# Ixodes ricinus midgut after one day of blood feeding compared with unfed ticks

Hard ticks attach to a host for days, and within the first day the midgut begins to prepare for taking up and digesting blood. Midguts of adult Ixodes ricinus were dissected from unfed ticks and from ticks after one day of feeding on guinea pigs, washed, and their proteins compared.

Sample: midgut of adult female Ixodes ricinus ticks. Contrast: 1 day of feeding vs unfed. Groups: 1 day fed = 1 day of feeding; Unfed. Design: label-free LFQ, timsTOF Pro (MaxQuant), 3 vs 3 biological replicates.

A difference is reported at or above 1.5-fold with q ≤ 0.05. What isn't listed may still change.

Of 718 proteins compared, 101 were higher and 66 lower in “1 day fed” than in “Unfed”.

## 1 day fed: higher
- Putative peritrophic membrane chitin binding protein (A0A131XX37) — 56x, q=0.0003
- Putative peritrophic membrane chitin binding protein (V5IES6) — 21x, q=5e-05
- Putative er protein with keel retention signal (A0A0K8RAF0) — 9.9x, q=0.002
- putative ribosomal protein l19, partial (A0A131XX88) — 7.4x, q=0.003
- putative degradation arginine-rich protein for mis-folding - signalP detected (A0A0K8R9X6) — 6.2x, q=0.002
- 60S ribosomal protein L23 (A0A0K8RHM7) — 4.5x, q=0.004
- putative thioredoxin/protein disulfide isomerase - signalP detected (V5H1Y6) — 4.4x, q=0.0007
- putative alkaline phosphatase tissue-nonspecific isozyme - signalP detected (V5H3K2) — 4.2x, q=0.0007
- 60S ribosomal protein L13 (A0A0K8RKW5) — 3.9x, q=0.0007
- Putative secreted protein (V5H5D1) — 3.8x, q=0.02
- Putative ribosomal protein (A0A0K8RD43) — 3.5x, q=0.004
- putative 40s ribosomal protein s11 (A0A131Y3C1) — 3.4x, q=0.03
- Putative cytochrome c (A0A0K8RCH0) — 3.4x, q=0.0007
- putative 60s ribosomal protein l24 (A0A0K8R9L3) — 3.4x, q=0.0007
- Polyadenylate-binding protein (V5HJ17) — 3.3x, q=0.04
- putative ribosomal protein l27a (A0A0K8RA30) — 3.3x, q=0.004
- putative ras gtpase-activating protein-binding protein 2-like isoform x3 (A0A131XSV0) — 3.2x, q=0.001
- 60S ribosomal protein L32 (rpl32) — 3.2x, q=0.003
- putative 60s ribosomal protein l14 (A0A0K8RL95) — 3.1x, q=0.04
- Putative conserved secreted protein (V5ICT5) — 3.1x, q=0.03
- 40S ribosomal protein S6 (A0A0K8RFJ9) — 3x, q=0.0007
- Putative ribosomal protein (rpl4) — 3x, q=0.005
- Putative vesicle coat complex copii subunit sec24/subunit sfb2 (A0A6M2DCU7) — 3x, q=0.007
- Calreticulin (A0A2L1FDS6) — 2.9x, q=0.03
- putative 40s ribosomal protein s9 (A0A0K8RGI0) — 2.9x, q=0.05
- Heat shock protein 83 (A0A0K8RGG2) — 2.7x, q=0.02
- putative eukaryotic translation initiation factor 2 subunit 1 (A0A131XRK2) — 2.7x, q=0.02
- 60S ribosomal protein L34 (V5HKG2) — 2.7x, q=0.005
- Putative antigen b membrane protein (A0A147BMG4) — 2.7x, q=0.04
- putative xin actin-binding repeat-containing protein 2 (V5IFH0) — 2.6x, q=0.04
- putative 40s ribosomal protein s18 (A0A131Y200) — 2.6x, q=0.03
- putative heat shock 70 kda protein 5 (A0A0K8RIU3) — 2.5x, q=0.006
- putative ribosomal protein l8 (Irseq_1021504) — 2.5x, q=0.004
- Putative 60s ribosomal protein l10 (A0A0K8R804) — 2.4x, q=0.03
- putative thioredoxin peroxidase, partial (A0A131Y732) — 2.4x, q=0.04
- Putative heat shock protein 105 kDa (V5IFH4) — 2.3x, q=0.003
- 40S ribosomal protein S30 (V5HHG8) — 2.3x, q=0.01
- putative lipoprotein amino terminal region - signalP detected (seqSigP-908794) — 2.3x, q=0.03
- Putative calnexin (A0A090XFE9) — 2.2x, q=0.02
- Putative 40s ribosomal protein (A0A0K8RPK0) — 2.2x, q=0.03
- 40S ribosomal protein S8 (A0A0K8RQ35) — 2.2x, q=0.005
- Heat shock protein 83 (A0A0K8R8N9) — 2.2x, q=0.03
- putative vesicle coat protein clathrin light chain (A0A131XWC4) — 2.2x, q=0.03
- putative ribosomal protein l31 (A0A131Y753) — 2.2x, q=0.02
- putative cysteine desulfurase nfs1 (A0A131Y4T9) — 2.2x, q=0.05
- putative 60 kda heat shock protein mitochondrial, partial (V5HJX1) — 2.2x, q=0.002
- Putative ribosomal protein l22 (A0A131Y7V1) — 2.2x, q=0.03
- Putative ribosomal protein l26 (A0A090X8D5) — 2.2x, q=0.008
- putative ribosomal protein l18a, partial (A0A131XXP3) — 2.1x, q=0.04
- Putative cathepsin b (V5HDT5) — 2.1x, q=0.03
- putative translation elongation factor 2 (A0A131XQ15) — 2.1x, q=0.003
- 10 kDa heat shock protein, mitochondrial (V5HMV9) — 2x, q=0.02
- putative secreted protein precursor (A0A131Y9N9) — 2x, q=0.005
- putative heat shock 70 kda protein ixodes ricinus (A0A0K8RIK6) — 2x, q=0.005
- Putative secreted protein (V5HM32) — 2x, q=0.03
- Elongation factor 1-alpha (A0A0K8RID7) — 2x, q=0.04
- HECT-type E3 ubiquitin transferase (V5HL08) — 2x, q=0.02
- 40S ribosomal protein S3a (A0A0K8RKF6) — 2x, q=0.04
- putative ribosomal protein l12 (A0A0K8RH73) — 2x, q=0.01
- 40S ribosomal protein S15 (A0A0K8RNR6) — 2x, q=0.02
- Putative furin-like protease 2 (V5HDB3) — 2x, q=0.01
- Putative 60s ribosomal protein l23 (A0A0K8R8C3) — 1.9x, q=0.02
- Putative aaa+-type atpase (V5HPD7) — 1.9x, q=0.02
- Putative trna-binding protein (A0A0K8REP7) — 1.9x, q=0.03
- putative cathepsin b - signalP detected (Irseq_780802) — 1.9x, q=0.04
- Putative cathepsin l-like cysteine proteinase b (A0A0K8REA0) — 1.9x, q=0.03
- putative ribosome-binding protein 1 (A0A131Y517) — 1.8x, q=0.02
- putative 40s ribosomal protein s27 (V5HM28) — 1.8x, q=0.04
- 60S ribosomal protein L40 (A0A0K8RBC3) — 1.8x, q=0.04
- DUF3456 domain-containing protein (A0A0K8R8U3) — 1.8x, q=0.03
- putative cyclopropane fatty acid synthase, partial (A0A131Y9B2) — 1.8x, q=0.03
- putative enoyl-coa hydratase, partial (A0A131Y0D6) — 1.8x, q=0.03
- Putative transcription factor nfat subunit nf90 (A0A6B0VF91) — 1.7x, q=0.02
- putative adenylate kinase (A0A131Y064) — 1.7x, q=0.03
- putative threonyl-trna synthetase (V5I4X9) — 1.7x, q=0.03
- protein phosphatase 1 catalytic subunit beta isoform 1 - 13 OH-glycosylation sites - 13 NetOglyc sites (A0A0K8RBK9) — 1.7x, q=0.02
- putative steroid reductase required for elongation of the very long chain fatty acids - signalP detected - 5 predicted membrane helices (Irseq_892576) — 1.7x, q=0.05
- Peptidyl-prolyl cis-trans isomerase (A0A0K8R9U9) — 1.6x, q=0.04
- putative transcriptional coactivator (V5GZ29) — 1.6x, q=0.02
- putative secreted protein (A0A131Y743) — 1.6x, q=0.04
- putative 40s ribosomal protein s16 (A0A0K8RLV6) — 1.6x, q=0.05
- putative conserved plasma membrane protein (A0A131XYQ3) — 1.6x, q=0.03
- putative cell adhesion molecule - signalP detected (seqSigP-1028548) — 1.5x, q=0.05

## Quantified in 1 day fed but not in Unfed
- putative mucin - signalP detected (seqSigP-949932) — 3/3 replicates
- Putative catalytic domain of chitin deacetylase-like protein (V5H1L6) — 3/3 replicates
- Putative peritrophic membrane chitin binding protein (V5GJA3) — 3/3 replicates
- putative mucin - 51 OH-glycosylation sites - 51 NetOglyc sites (Irseq_726248) — 3/3 replicates
- Putative ml domain protein (A0A0K8RNX9) — 3/3 replicates
- Putative conserved secreted protein (V5HBP7) — 3/3 replicates
- Putative trypsin-like serine protease (A0A6B0VD03) — 3/3 replicates
- putative ml domain protein, partial (A0A131Y8I5) — 3/3 replicates
- Putative reeler (V5HC21) — 3/3 replicates
- putative peritrophic membrane chitin binding protein, partial (A0A131Y8N3) — 3/3 replicates
- 3-oxoacyl-[acyl-carrier-protein] reductase (V5HE67) — 3/3 replicates
- putative conserved secreted protein precursor, partial (A0A131Y4C3) — 3/3 replicates
- RNA helicase (V5I359) — 3/3 replicates
- 60S ribosomal protein L27 (A0A0K8RRF9) — 3/3 replicates
- 60S ribosomal protein L13a (rpl13A) — 3/3 replicates
- Putative secreted protein (V5I493) — 3/3 replicates
- Putative molecular chaperone grp170/sil1 hsp70 superfamily protein (A0A6B0VG57) — 3/3 replicates
- putative multiple coagulation factor deficiency 2-like protein - signalP detected (A0A6B0UYS0) — 3/3 replicates

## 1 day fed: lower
- putative influenza virus ns1a-binding protein (V5GGE1) — 6.2x, q=0.02
- putative rho guanine nucleotide exchange factor cdep (A0A131XZG4) — 5.9x, q=0.0007
- Putative serine protease-like protein (V5HAY7) — 5.2x, q=0.007
- Putative heat shock protein (V5HFF9) — 4.9x, q=0.003
- putative microtubule-actin cross-linking factor 1 isoform x9, partial (A0A131XX60) — 4.4x, q=0.0007
- Putative secreted protein (V5GM17) — 3.9x, q=0.005
- Proteasome subunit alpha type (A0A0K8RPU0) — 3.8x, q=0.05
- Putative glyoxylase (A0A0K8RNZ5) — 3.4x, q=0.04
- Spectrin beta chain (V5GYK8) — 3.3x, q=0.002
- Putative enoyl-coa hydratase/isomerase (A0A0K8R6Z2) — 3.2x, q=0.003
- Putative 16 kDa thioredoxion (A0A0K8RA69) — 3.2x, q=0.01
- Putative myosin essential light chain ef-hand protein superfamily (A0A0K8R3E7) — 3.2x, q=0.02
- Putative dorsal switch protein 1 (A0A0K8RGA7) — 3.1x, q=0.004
- Putative conserved secreted protein (V5ID45) — 3.1x, q=0.0007
- Putative actin-binding lim zn-finger protein limatin involved in axon guidance (V5HPS8) — 3x, q=0.004
- Conserved secreted protein precursor (Irseq_1001926) — 2.9x, q=0.009
- putative acetyl-coa hydrolase (A0A0K8RB95) — 2.9x, q=0.01
- Nucleoprotein TPR (A0A147BH31) — 2.8x, q=0.003
- Putative sulfotransferase (V5H088) — 2.7x, q=0.02
- putative titin - 10 OH-glycosylation sites (V5HEB4) — 2.5x, q=0.01
- Putative conserved secreted protein (V5I1C9) — 2.5x, q=0.005
- Putative leucine-rich acidic nuclear protein (A0A090XAP8) — 2.5x, q=0.04
- putative formimidoyltransferase-cyclodeaminase (A0A131XP82) — 2.4x, q=0.01
- Putative nucleic acid-binding protein (A0A0K8R6V0) — 2.4x, q=0.03
- Preprodefensin (A0A0K8RNY7) — 2.3x, q=0.005
- putative methyltransferase (A0A131Y370) — 2.3x, q=0.006
- Putative dehydrogenase with different specificities related to short-chain alcohol dehydrogenase (V5IBC4) — 2.3x, q=0.04
- Putative cysteine s-methyltransferase (V5HKG8) — 2.3x, q=0.02
- putative vitronectin receptor (Irseq_1009641) — 2.3x, q=0.04
- putative dihydroorotase (A0A131XVM5) — 2.2x, q=0.01
- putative prohibitins and stomatins of the pid superfamily protein (A0A131XZ04) — 2.2x, q=0.02
- Putative ankyrin (V5H7N7) — 2.2x, q=0.02
- Putative nebulin repeat protein (V5HNG2) — 2.2x, q=0.03
- putative o-methyltransferase (Irseq_1024096) — 2.1x, q=0.03
- Putative death-associated protein 1 (V5HKX7) — 2.1x, q=0.02
- putative fkbp-type peptidyl-prolyl cis-trans isomerase (A0A131Y1M2) — 2.1x, q=0.02
- Putative actin-binding cytoskeleton protein filamin (A0A6B0VGE8) — 2.1x, q=0.02
- RRM domain-containing protein (A0A131XUM8) — 2.1x, q=0.004
- putative cysteinyl peptidase - signalP detected (A0A0K8RDY9) — 2.1x, q=0.03
- Ribose-5-phosphate isomerase (A0A147BUC1) — 2.1x, q=0.04
- Ferritin (Fer) — 2.1x, q=0.05
- putative 3-ketoacyl-coa thiolase mitochondrial (A0A131XWM5) — 2.1x, q=0.006
- putative eukaryotic translation initiation factor 4 gamma, partial (A0A131XWC5) — 2.1x, q=0.02
- putative transketolase (Irseq_748685) — 2.1x, q=0.03
- IDP (A0A131XX59) — 2x, q=0.02
- putative annexin - 13 OH-glycosylation sites - 13 NetOglyc sites (A0A0K8RNH5) — 2x, q=0.03
- Putative rgs-gaip (V5HHX5) — 2x, q=0.05
- Putative metalloexopeptidase (A0A0K8R3X9) — 2x, q=0.02
- Putative cell-matrix adhesion (V5HCH2) — 1.9x, q=0.03
- putative sodium/potassium-transporting atpase subunit beta-2-like protein - 2 predicted membrane helices (A0A0K8R6L0) — 1.9x, q=0.03
- putative profilin binds actin monomers (A0A131Y447) — 1.9x, q=0.02
- Putative mediator of rna polymerase ii transcription subunit 26 (V5H1C5) — 1.9x, q=0.03
- putative actin depolymerizing factor (A0A0K8RLA6) — 1.9x, q=0.04
- putative 3-ketoacyl-coa thiolase (Irseq_628994) — 1.9x, q=0.02
- putative proteasome alpha type 5 (A0A0K8RHF0) — 1.9x, q=0.04
- putative s-adenosylcysteine hydrolase (A0A131Y342) — 1.8x, q=0.04
- putative carbonyl reductase (A0A0K8REZ9) — 1.8x, q=0.02
- putative catalase pediculus us corporis catalase (A0A131XP47) — 1.7x, q=0.007
- Putative beta-spectrin (V5HC54) — 1.7x, q=0.01
- putative nuclear envelope protein lamin (A0A131Y0I2) — 1.7x, q=0.05
- Putative hydroxyacylglutathione hydrolase (A0A0K8RKN6) — 1.7x, q=0.03
- putative copper chaperone atox1 copper chaperone atox1 ixodes ricinus (A0A0K8R7L2) — 1.7x, q=0.04
- Putative formyltetrahydrofolate dehydrogenase (A0A147BL70) — 1.7x, q=0.04
- Putative salivary kunitz domain protein (A0A147BW46) — 1.6x, q=0.03
- Putative translation initiation inhibitor (A0A0K8RLA4) — 1.6x, q=0.05
- Putative ca2+-binding actin-bundling protein (A0A6B0VFB5) — 1.5x, q=0.02

Peritrophic membrane chitin-binding proteins, mucins and a chitin deacetylase-like protein rise or appear, consistent with assembly of a peritrophic matrix. Many ribosomal proteins and endoplasmic reticulum folding factors such as calreticulin also increase, suggesting a ramp-up of protein synthesis and secretion.